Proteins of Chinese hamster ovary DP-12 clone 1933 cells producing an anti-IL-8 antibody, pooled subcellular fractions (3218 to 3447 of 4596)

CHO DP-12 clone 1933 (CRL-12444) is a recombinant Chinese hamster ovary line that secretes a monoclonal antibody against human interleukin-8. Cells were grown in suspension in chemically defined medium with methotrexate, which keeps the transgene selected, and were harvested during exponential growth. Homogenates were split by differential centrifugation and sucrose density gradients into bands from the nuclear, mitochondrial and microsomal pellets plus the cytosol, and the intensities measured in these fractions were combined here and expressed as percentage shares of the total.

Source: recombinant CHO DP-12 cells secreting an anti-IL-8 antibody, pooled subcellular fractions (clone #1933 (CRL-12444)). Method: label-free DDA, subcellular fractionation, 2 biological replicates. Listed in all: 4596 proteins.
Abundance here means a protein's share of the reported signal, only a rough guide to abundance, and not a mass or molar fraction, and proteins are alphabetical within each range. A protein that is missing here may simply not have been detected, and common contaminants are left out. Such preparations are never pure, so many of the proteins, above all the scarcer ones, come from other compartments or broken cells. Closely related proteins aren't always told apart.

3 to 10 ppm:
* ATP8 ATP synthase protein 8 [Q27PQ1]
* B4GALT3 Beta-1,4-galactosyltransferase 3 [Q80WN8]
* COQ3 Ubiquinone biosynthesis O-methyltransferase, mitochondrial [G3HIV5]
* DHX29 ATP-dependent RNA helicase DHX29 [G3HHX8]
* H671_1g2051 Extracellular matrix protein 1 [G3H2W6]
* H671_1g3096 Malcavernin [G3HMC4]
* H671_2g5856 PC4 and SFRS1-interacting protein [G3HCB0]
* H671_2g7146 Methyltransferase-like protein 7A [G3IFM4]
* H671_3g10120 NFATC2-interacting protein [G3I7M7]
* H671_3g10196 1,5-anhydro-D-fructose reductase [G3GR83]
* H671_3g11304 Pre-mRNA-splicing factor 18 [G3GVR0]
* H671_3g9050 Serine/threonine-protein phosphatase [G3I4H5]
* H671_3g9181 THO complex subunit 3 [G3H1A1]
* H671_3g9656 Integrator complex subunit 5 [G3I063]
* H671_5g13839 Cell division cycle 5-like protein [G3HW17]
* I79_000029 ATP-dependent 6-phosphofructokinase [G3GR86]
* I79_000206 Charged multivesicular body protein 1a [G3GRR3]
* I79_000214 Paraplegin [G3GRR9]
* I79_000217 Acyl-CoA synthetase family member 3, mitochondrial [G3GRS3]
* I79_000282 Heat shock factor-binding protein 1 [G3GRY7]
* I79_000611 Protein phosphatase inhibitor 2 [G3GSJ6]
* I79_000646 Leishmanolysin-like peptidase [G3GSM9]
* I79_000674 Protein deltex-3-like [G3GSQ6]
* I79_000934 5(3)-deoxyribonucleotidase, cytosolic type [G3GTF3]
* I79_000966 Cdc42 effector protein 4 [G3GTI2]
* I79_001164 Coiled-coil domain-containing protein C6orf97 [G3GU17]
* I79_001422 Protein C10 [G3GUQ4]
* I79_001507 DNA-directed RNA polymerase III subunit RPC4 [G3GUY1]
* I79_001528 Dedicator of cytokinesis protein 5 [G3GV02]
* I79_001608 Cell division cycle 2-like protein kinase 5 [G3GV77]
* I79_001830 DnaJ-like subfamily B member 4 [G3GVT1]
* I79_001911 Hcp beta-lactamase-like protein C1orf163-like [G3GW05]
* I79_002201 Protein LSM14-like B [G3GWS0]
* I79_002241 Prostaglandin G/H synthase 2 [G3GWV6]
* I79_002277 Cytochrome c oxidase assembly factor 6 homolog [G3GWZ0]
* I79_002308 Nuclear pore complex protein Nup133 [G3GX21]
* I79_002383 Nuclear protein localization protein 4-like [G3GX68]
* I79_002559 Microtubule-associated protein RP/EB family member 3 [G3GXR7]
* I79_002680 Nuclear pore complex protein Nup107 [G3GY25]
* I79_002900 Nuclear pore complex protein Nup160 [G3GYM0]
* I79_002922 EF-hand domain-containing protein KIAA0494 [G3GYU3]
* I79_003012 Cytochrome P450 20A1 [G3GYV8]
* I79_003060 Proteasome assembly chaperone 4 [G3GZ09]
* I79_003102 Zinc phosphodiesterase ELAC protein 2 [G3GZ50]
* I79_003133 Transportin-3 [G3GZ54]
* I79_003478 Fumarylacetoacetate hydrolase domain-containing protein 2A [G3H030]
* I79_003517 Pleckstrin-likey-like domain family B member 2 [G3H082]
* I79_003600 Sorting nexin [G3H0E5]
* I79_003658 Integrator complex subunit 9 [G3H0J8]
* I79_003729 Protein fto [G3H0R3]
* I79_003805 Vam6/Vps39-like protein [G3H0Y5]
* I79_003878 Histone H2A [G3H154]
* I79_004058 Butyrate response factor 1 [G3H1L0]
* I79_004095 Metal transporter CNNM3 [G3H1R3]
* I79_004463 CCR4-NOT transcription complex subunit 10 [G3H2P5]
* I79_004564 Regulation of nuclear pre-mRNA domain-containing protein 2 [G3H2W1]
* I79_004578 Golgi phosphoprotein 3-like [G3H2X3]
* I79_004588 CDC42 small effector protein 1 [G3H2Y3]
* I79_004589 Protein AF1q [G3H2Y4]
* I79_004693 tRNA (adenine(58)-N(1))-methyltransferase catalytic subunit TRMT61A [G3H378]
* I79_004712 RAC-alpha serine/threonine-protein kinase [G3H397]
* I79_004852 Kinesin-like protein KIF14 [G3H3K4]
* I79_004956 RNA-binding motif protein, X-linked 2 [G3H3W6]
* I79_005136 Long-chain fatty acid transport protein 1 [G3H4D5]
* I79_005151 BRCA1-A complex subunit MERIT40 [G3H4F0]
* I79_005233 Splicing factor, arginine/serine-rich 12 [G3H4M8]
* I79_005437 Prolyl 4-hydroxylase subunit alpha-2 [G3H565]
* I79_005872 Choline transporter-like protein 2 [G3H6B7]
* I79_005874 Protein KRI1-like [G3H6B9]
* I79_005894 DNA (Cytosine-5)-methyltransferase 1 [G3H6D9]
* I79_005975 Sodium/hydrogen exchanger [G3H6L0]
* I79_006091 Peroxisomal biogenesis factor 3 [G3H6X1]
* I79_006202 UPF0428 protein CXorf56-like [G3H775]
* I79_006587 Cat eye syndrome critical region protein 5-like [G3H887]
* I79_006636 Macrophage-stimulating protein receptor [G3H8D6]
* I79_006865 Transcription termination factor 2 [G3H904]
* I79_006875 Ganglioside-induced differentiation-associated protein 2 [G3H914]
* I79_007007 Myosin-XIX [G3H9D9]
* I79_007025 UPF0436 protein C9orf6-like [G3H9F6]
* I79_007038 OTU domain-containing protein 4 [G3H9G6]
* I79_007151 E3 ubiquitin-protein ligase RING2 [G3H9S1]
* I79_007529 Cystine/glutamate transporter [G3HAS1]
* I79_007837 NADH dehydrogenase [ubiquinone] 1 alpha subcomplex subunit 12 [G3HBK4]
* I79_007899 Cytosolic Fe-S cluster assembly factor NARFL [G3HBU9]
* I79_007961 Zinc finger protein 598 [G3HBQ4]
* I79_007974 Target of rapamycin complex subunit LST8 [G3HBR5]
* I79_007982 Protein misato-like 1 [G3HC33]
* I79_007999 Thrombospondin-3 [G3HC49]
* I79_008073 Protein S100 [G3HC30]
* I79_008129 Co-chaperone protein HscB, mitochondrial [G3HCC2]
* I79_008546 RING finger protein 31 [G3HDE2]
* I79_008587 FAST kinase domain-containing protein 2 [G3HDK4]
* I79_008648 COMM domain-containing protein 1 [G3HDR1]
* I79_008782 Borealin [G3HE13]
* I79_008827 Dermatopontin [G3HE53]
* I79_008833 TIP41-like protein [G3HE59]
* I79_008957 Enhancer of mRNA-decapping protein 3 [G3HEH3]
* I79_008992 Glucocorticoid receptor [G3HEK6]
* I79_009096 Potassium voltage-gated channel subfamily G member 1 [G3HEU9]
* I79_009138 Catenin alpha-1 [G3HEY9]
* I79_009243 Methyl-CpG-binding domain protein 3 [G3HF87]
* I79_009382 Monoacylglycerol lipase ABHD6 [G3HFM0]
* I79_009425 Serine/threonine-protein kinase Nek9 [G3HFR1]
* I79_009779 RNA-binding protein 26 [G3HGP1]
* I79_009833 Peptide chain release factor 1, mitochondrial [G3HGU2]
* I79_009990 Pirin [G3HH92]
* I79_009992 Vascular endothelial growth factor D [G3HH94]
* I79_010080 Cytoskeleton-associated protein 2 [G3HHJ3]
* I79_010207 Eukaryotic translation initiation factor 2-alpha kinase 4 [G3HHU6]
* I79_010260 DNA polymerase epsilon subunit 3 [G3HHZ8]
* I79_010352 Acetyl-CoA carboxylase 2 [G3HI85]
* I79_010442 Cell death regulator Aven [G3HIH2]
* I79_010622 Leucine-rich repeat-containing protein 1 [G3HIZ0]
* I79_010633 Mothers against decapentaplegic homolog [G3HJ00]
* I79_010661 Coiled-coil domain-containing protein 109A [G3HJ27]
* I79_010662 Calcium-binding atopy-related autoantigen 1 [G3HJ28]
* I79_010735 Ribosomal protein S6 kinase [G3HJ94]
* I79_010856 Pentatricopeptide repeat-containing protein 3, mitochondrial [G3HJK7]
* I79_010929 UPF0566 protein [G3HJS9]
* I79_011028 Alpha-1,3-mannosyl-glycoprotein 2-beta-N-acetylglucosaminyltransferase [G3HK16]
* I79_011203 Partitioning defective 3-like [G3HKH7]
* I79_011220 TFIIH basal transcription factor complex helicase XPB subunit [G3HKJ3]
* I79_011326 Cirhin [G3HKU4]
* I79_011340 Y+L amino acid transporter 2 [G3HKV8]
* I79_011555 Phosducin-like protein [G3HLG7]
* I79_011564 Spermatid perinuclear RNA-binding protein [G3HLH5]
* I79_011831 Sister chromatid cohesion protein PDS5-like B [G3HM82]
* I79_011858 Synaptobrevin-like YKT6 [G3HMA7]
* I79_011890 Biogenesis of lysosome-related organelles complex 1 subunit 6 [G3HMD4]
* I79_012070 Acyl-protein thioesterase 2 [G3HMV3]
* I79_012195 Phosphotriesterase-related protein [G3HN62]
* I79_012261 GRIP1-associated protein 1 [G3HNC4]
* I79_012315 Ubiquinone biosynthesis monooxygenase COQ6 [G3HNH7]
* I79_012424 Ryanodine receptor 2 [G3HNS9]
* I79_012459 Splicing factor U2AF 35 kDa subunit [G3HNW3]
* I79_012493 AP-3 complex subunit sigma-1 [G3HNZ2]
* I79_012588 Myomegalin [G3HP82]
* I79_012753 Uridine-cytidine kinase 2 [G3HPN8]
* I79_012845 Zinc finger protein 187 [G3HPX2]
* I79_012878 Vitamin K-dependent gamma-carboxylase [G3HPZ1]
* I79_013158 Putative pre-mRNA-splicing factor ATP-dependent RNA helicase DHX16 [G3HQQ3]
* I79_013162 Serine/threonine-protein phosphatase 1 regulatory subunit 10 [G3HQQ7]
* I79_013348 RCC1 and BTB domain-containing protein 2 [G3HR85]
* I79_013372 Engulfment and cell motility protein 1 [G3HRA7]
* I79_013589 G2/mitotic-specific cyclin-B1 [G3HRW5]
* I79_013985 Transcription elongation factor A protein 1 [G3HSY5]
* I79_014175 N-sulphoglucosamine sulphohydrolase [G3HTF0]
* I79_014324 SAP30-binding protein [G3HTU4]
* I79_014633 F-box only protein 6 [G3HUM1]
* I79_014657 Uncharacterized protein C7orf50-like [G3HUP4]
* I79_014749 UPF0464 protein C15orf44 [G3HUX8]
* I79_015034 Tumor protein D52 [G3HVP4]
* I79_015161 Torsin-3A [G3HW13]
* I79_015294 HEAT repeat-containing protein 1 [G3HWD7]
* I79_015437 Putative leucyl-tRNA synthetase, mitochondrial [G3HWS5]
* I79_015489 Tetratricopeptide repeat protein 17 [G3HWX6]
* I79_015611 Protein midA-like, mitochondrial [G3HX92]
* I79_015814 Inositol 1,4,5-trisphosphate receptor type 2 [G3HXQ1]
* I79_016033 Rho GTPase-activating protein 21 [G3HYA9]
* I79_016081 DNA polymerase [G3HYF3]
* I79_016219 RNA pseudouridylate synthase domain-containing protein 2 [G3HYS7]
* I79_016221 Carbohydrate sulfotransferase [G3HYS9]
* I79_016254 Malignant T cell amplified sequence 1 [G3HYW2]
* I79_016304 Multiple PDZ domain protein [G3HZ09]
* I79_016339 RAB3A-interacting protein [G3HZ44]
* I79_016397 Polycystic kidney disease 2-like 1 protein [G3HZA1]
* I79_016424 E3 ubiquitin-protein ligase RNF5 [G3HZC5]
* I79_016775 Protein WWC3 [G3I098]
* I79_016985 Glycogenin-1 [G3I0U4]
* I79_017141 BMP-2-inducible protein kinase [G3I191]
* I79_017185 Actin-like protein 6A [G3I1D2]
* I79_017379 Gamma-taxilin [G3I1W0]
* I79_017572 Target of rapamycin complex 2 subunit MAPKAP1 [G3I2E2]
* I79_017583 N-acetyllactosaminide beta-1,3-N-acetylglucosaminyltransferase [G3I2H6]
* I79_017643 Hippocalcin-like protein 1 [G3I2K6]
* I79_017733 3-phosphoinositide-dependent protein kinase 1 [G3I2T9]
* I79_017771 DNA replication complex GINS protein PSF3 [G3I2X6]
* I79_017945 Zinc finger protein 593 [G3I3E0]
* I79_018027 Ufm1-specific protease 2 [G3I3L7]
* I79_018124 Discoidin, CUB and LCCL domain-containing protein 2 [G3I3V6]
* I79_018198 tRNA pseudouridine synthase [G3I419]
* I79_018339 Xanthine dehydrogenase/oxidase [G3I4G1]
* I79_018445 F-box-like/WD repeat-containing protein TBL1XR1 [G3I4R2]
* I79_018514 RILP-like protein 1 [G3I4X3]
* I79_018774 Sodium-coupled neutral amino acid transporter 2 [G3I5M1]
* I79_018781 Protein CASC3 [G3I5M8]
* I79_018824 Ubiquitin conjugation factor E4 A [G3I5R8]
* I79_018858 ATPase PAAT isoform X2 [G3I5V0]
* I79_018943 Serine/threonine kinase 11-interacting protein [G3I632]
* I79_018965 TSC22 domain family protein 4 [G3I653]
* I79_019046 Tryptophanyl-tRNA synthetase, mitochondrial [G3I6D0]
* I79_019247 Vacuolar protein sorting-associated protein 52-like [G3I6W9]
* I79_019522 Protein spinster-like 1 [G3I7M8]
* I79_019534 Cutaneous T-cell lymphoma-associated antigen 5-like [G3I7N8]
* I79_019556 HBS1-like protein [G3I7Q9]
* I79_019889 Cofilin-2 [G3I8L3]
* I79_019994 Beta-1,4-galactosyltransferase 1 [G3I8W2]
* I79_020019 Uncharacterized protein C4orf14-like [G3I8Y6]
* I79_020077 YLP motif-containing protein 1 [G3I935]
* I79_020492 Protein LZIC [G3IA76]
* I79_020503 Kinesin-like protein KIF1C [G3IA86]
* I79_020595 HD domain-containing protein 2 [G3IAH2]
* I79_020604 DNA-directed RNA polymerase I subunit RPA1 [G3IAH6]
* I79_020767 UPF0557 protein C10orf119-like [G3IAY2]
* I79_021005 Putative ATP-dependent RNA helicase DDX20 [G3IBI4]
* I79_021383 Survival of motor neuron-related-splicing factor 30 [G3ICI5]
* I79_021821 Rho guanine nucleotide exchange factor 12 [G3IDN8]
* I79_021852 Formin-like protein 2 [G3IDR9]
* I79_022101 Fatty acid desaturase 3 [G3IEF4]
* I79_022343 UDP-N-acetylglucosamine--peptide N-acetylglucosaminyltransferase 110 kDa subunit [G3IF31]
* I79_022695 Alpha-mannosidase [G3IG18]
* I79_022715 Sjoegren syndrome nuclear autoantigen 1-like [G3IG38]
* I79_022724 Negative elongation factor B [G3IG47]
* I79_022871 WW domain-binding protein 4 [G3IGF6]
* I79_022962 Gonadotropin-releasing hormone receptor [G3IGP2]
* I79_023261 LETM1 domain-containing protein 1 [G3IHH1]
* I79_023283 Ras-related GTP-binding protein A [G3IHJ3]
* I79_023315 Chloride transport protein 6 [G3IHM3]
* I79_023731 Replication factor C subunit 1 [G3IIQ7]
* I79_023778 Ubiquitin domain-containing protein UBFD1 [G3IIV0]
* I79_024092 Pre-mRNA-processing-splicing factor 8 [G3IJQ6]
* I79_024113 Transforming growth factor beta-1-induced transcript 1 protein [G3IJS6]
* I79_024208 Apolipoprotein B-100 receptor [G3IK15]
* I79_024238 GPI transamidase component PIG-S [G3IK45]
* I79_024489 28S ribosomal protein S2, mitochondrial [G3IKT6]
* I79_024599 Retinol dehydrogenase 13 [G3IL38]
* I79_025328 COMM domain-containing protein 5 [G3IN17]
* I79_025541 UPF0693 protein C10orf32-like [G3INL4]
* I79_025967 ATP-citrate synthase [G3IPP8]
* I79_026134 Protein YIPF3 [G3IQ44]